Tyrosine-protein phosphatase non-receptor type substrate 1 (SIRPA), Bos taurus

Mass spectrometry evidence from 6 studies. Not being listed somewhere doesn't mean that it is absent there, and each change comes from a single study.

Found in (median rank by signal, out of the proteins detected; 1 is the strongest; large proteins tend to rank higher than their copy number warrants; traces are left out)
  vitreous humor; #580 of 1200 (1 study)
  cerebral cortex; #650 of 1200 (1 study)
  milk somatic cells; #820 of 1500 (1 study)

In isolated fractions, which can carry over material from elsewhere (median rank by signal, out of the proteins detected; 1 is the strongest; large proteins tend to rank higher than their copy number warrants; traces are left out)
  seminal plasma, extracellular vesicles; #140 of 1800 (1 study)
  milk, extracellular vesicles; #100 of 500 (1 study)
  rod outer segments, membranes; #370 of 2900 (1 study)